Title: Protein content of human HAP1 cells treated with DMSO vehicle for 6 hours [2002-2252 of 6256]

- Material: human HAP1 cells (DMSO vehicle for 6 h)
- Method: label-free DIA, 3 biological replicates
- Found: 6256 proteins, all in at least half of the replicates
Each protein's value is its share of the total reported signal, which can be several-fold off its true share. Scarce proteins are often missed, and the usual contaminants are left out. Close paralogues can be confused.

rank,gene_name,abundance (ppm),found_in
2002,NDUFA11,73,3/3
2003,ACTR1B,73,3/3
2004,DUSP9,73,3/3
2005,ARMC6,73,3/3
2006,CPT2,73,3/3
2007,AP3S2,73,3/3
2008,RTL8C/RTL8B/RTL8A,73,3/3
2009,NAA25,73,3/3
2010,MIX23,73,3/3
2011,LRPAP1,73,3/3
2012,HIP1,73,3/3
2013,ARHGAP1,73,3/3
2014,MTFP1,73,3/3
2015,LIN7A,73,3/3
2016,PHKA2,73,3/3
2017,AASDHPPT,73,3/3
2018,PARN,73,3/3
2019,LGALS1,73,3/3
2020,HEXA,73,3/3
2021,NDUFA5,73,3/3
2022,TIGAR,73,3/3
2023,SH3PXD2B,72,3/3
2024,NDUFS4,72,3/3
2025,FOXRED1,72,3/3
2026,MT-CYB,72,3/3
2027,PRKAR1A,72,3/3
2028,ATPAF1,72,3/3
2029,ENO2,72,3/3
2030,UFL1/KIFAP3,72,3/3
2031,MRPS2,72,3/3
2032,MRPS5,72,3/3
2033,ATF1/CREB1,72,3/3
2034,THOC6,72,3/3
2035,TRMT2A,72,3/3
2036,SUZ12,72,3/3
2037,ELP1,72,3/3
2038,DDX50,72,3/3
2039,C8orf33,72,3/3
2040,NOC4L,72,3/3
2041,SLC35F6,72,3/3
2042,JAGN1,71,3/3
2043,SIGMAR1,71,3/3
2044,ACBD3,71,3/3
2045,USP3,71,3/3
2046,SCCPDH,71,3/3
2047,UBE2G1,71,3/3
2048,TM9SF2,71,3/3
2049,PDXP,71,3/3
2050,LGALSL,71,3/3
2051,SLC7A1,71,3/3
2052,RAD50,71,3/3
2053,FDXR,71,3/3
2054,PLAA,71,3/3
2055,NME2P1,71,3/3
2056,ESYT1,71,3/3
2057,SNX27,71,3/3
2058,EPS15L1,71,3/3
2059,NCKAP1,71,3/3
2060,CEP170,71,3/3
2061,UBQLN1,71,3/3
2062,MRPL45,71,3/3
2063,AIFM2,70,3/3
2064,DDX24,70,3/3
2065,RMDN3,70,3/3
2066,EXOSC5,70,3/3
2067,DHX37,70,3/3
2068,SCFD1,70,3/3
2069,ARIH1,70,3/3
2070,NTPCR,70,3/3
2071,PRMT3,70,3/3
2072,PPME1,70,3/3
2073,TBL2,70,3/3
2074,SRPRA,70,3/3
2075,COA7,70,3/3
2076,MRPL40,70,3/3
2077,STEEP1,70,3/3
2078,HAUS8,70,3/3
2079,MTX1,70,3/3
2080,MAPK14,70,3/3
2081,NDUFB7,70,3/3
2082,AARSD1,70,3/3
2083,CLPTM1,69,3/3
2084,DDX41,69,3/3
2085,ATP6V1D,69,3/3
2086,CCDC6,69,3/3
2087,ATAD1,69,3/3
2088,NUP214,69,3/3
2089,C11orf98,69,3/3
2090,JAM3,69,3/3
2091,GTF2F2,69,3/3
2092,MRPS31,69,3/3
2093,PINX1,69,3/3
2094,LIG1,69,3/3
2095,NUBP2,69,3/3
2096,SLC25A10,69,3/3
2097,TBRG4,69,3/3
2098,SOAT1,69,3/3
2099,ZNF622,69,3/3
2100,CDC34,69,3/3
2101,LYRM7,69,3/3
2102,MRPS25,69,3/3
2103,STARD7,69,3/3
2104,GINS4,68,3/3
2105,SCFD2,68,3/3
2106,ATP6V0C,68,3/3
2107,ROMO1,68,3/3
2108,PIP4K2C,68,3/3
2109,CCDC86,68,3/3
2110,CZIB,68,3/3
2111,GALK2,68,3/3
2112,ZC3H11B/ZC3H11A,68,3/3
2113,GLUL,68,3/3
2114,MRPL15,68,3/3
2115,SUPV3L1,68,3/3
2116,EARS2,68,3/3
2117,PACSIN2,68,3/3
2118,FLOT2,68,3/3
2119,DNM1,68,2/3
2120,AAR2,68,3/3
2121,TRIM25,68,3/3
2122,RCL1,68,3/3
2123,IKBIP,68,3/3
2124,SLC25A33,68,3/3
2125,LUC7L,68,3/3
2126,S100A10,68,3/3
2127,COPS7B,68,3/3
2128,UTP14A,68,3/3
2129,FAR1,68,3/3
2130,CTSZ,68,3/3
2131,MBD3,68,3/3
2132,CXADR,68,3/3
2133,EHD4/EHD3,68,3/3
2134,CUTC,68,3/3
2135,TATDN1,68,3/3
2136,POLR1D,68,3/3
2137,MRE11,68,3/3
2138,MAK16,67,3/3
2139,PRKCI,67,3/3
2140,MRPL43,67,3/3
2141,NOL12,67,3/3
2142,LIAT1,67,3/3
2143,SSR3,67,3/3
2144,C19orf53,67,3/3
2145,NIT2,67,3/3
2146,OCRL,67,3/3
2147,PPP1R12A,67,3/3
2148,EMC3,67,3/3
2149,PALS2,67,3/3
2150,EEA1,67,3/3
2151,STX12,67,3/3
2152,DNTTIP2,67,3/3
2153,UPF3B,67,3/3
2154,SNAP23,67,3/3
2155,CSNK2A2,67,3/3
2156,PTCD3,67,3/3
2157,BIN1,67,3/3
2158,GOLPH3,67,3/3
2159,BDH1,67,3/3
2160,NRBP1,66,3/3
2161,FN3K,66,3/3
2162,MPP1,66,3/3
2163,RPIA,66,3/3
2164,SMIM20,66,3/3
2165,RAVER1,66,3/3
2166,ALPL,66,3/3
2167,MRPL37,66,3/3
2168,NOL6,66,3/3
2169,CEPT1,66,3/3
2170,SCAMP4,66,3/3
2171,BRD4/BRD3,66,3/3
2172,BASP1,66,3/3
2173,RNMT,66,3/3
2174,TMEM30A/TMEM30B,66,3/3
2175,CLPP,66,3/3
2176,RANBP3,66,3/3
2177,CHAF1B,66,3/3
2178,PON2,65,3/3
2179,SWAP70,65,3/3
2180,NIP7,65,3/3
2181,EXOSC9,65,3/3
2182,UAP1L1,65,3/3
2183,MMUT,65,3/3
2184,PODXL,65,3/3
2185,ERCC6L,65,3/3
2186,DDRGK1,65,3/3
2187,GATD3,65,3/3
2188,HDGFL3,65,3/3
2189,GTF3C4,65,3/3
2190,RRP15,65,3/3
2191,DCAF1,65,3/3
2192,POLR2G,65,3/3
2193,OXA1L,65,3/3
2194,NCSTN,65,3/3
2195,SLC2A1,65,3/3
2196,PDCD2L,65,3/3
2197,MRPL14,65,3/3
2198,DLG3,65,3/3
2199,TEX10,65,3/3
2200,ASPH,65,3/3
2201,EPS15,65,3/3
2202,AAMDC,65,3/3
2203,SCAF4/SCAF8,64,3/3
2204,MAIP1,64,3/3
2205,TNS3,64,3/3
2206,GSPT2,64,3/3
2207,GPAA1,64,3/3
2208,ARGLU1,64,3/3
2209,PPIG,64,3/3
2210,RPL26L1,64,3/3
2211,MEMO1,64,3/3
2212,MMS19,64,3/3
2213,RPF2,64,3/3
2214,DYNC1LI2,64,3/3
2215,PAWR,64,3/3
2216,F11R,64,3/3
2217,NHLRC2,64,3/3
2218,YTHDC2,64,3/3
2219,AHCYL1,64,3/3
2220,CD47,64,3/3
2221,SEPTIN8,64,3/3
2222,IQGAP2,64,3/3
2223,ARID3B,64,3/3
2224,OSGEP,64,3/3
2225,BTAF1,64,3/3
2226,SRP54,64,3/3
2227,THOC5,64,3/3
2228,NPLOC4,64,3/3
2229,INTS7,64,3/3
2230,UBAP2,64,3/3
2231,MRPL47,64,3/3
2232,MTX2,64,3/3
2233,PCLAF,64,3/3
2234,AS3MT,64,3/3
2235,MRPL16,64,3/3
2236,MRPL28,64,3/3
2237,DNAJC21,64,3/3
2238,SLC16A3,63,3/3
2239,PIGU,63,3/3
2240,RBM12B,63,3/3
2241,PGM3,63,3/3
2242,MRM1,63,3/3
2243,ATP6V1H,63,3/3
2244,ACSL1,63,3/3
2245,PSME4,63,3/3
2246,STAT1,63,3/3
2247,BAIAP2L1,63,3/3
2248,PRKCD,63,3/3
2249,MRPL3,63,3/3
2250,SERF2,63,3/3
2251,EPHX1,63,3/3
2252,MRPS18B,63,3/3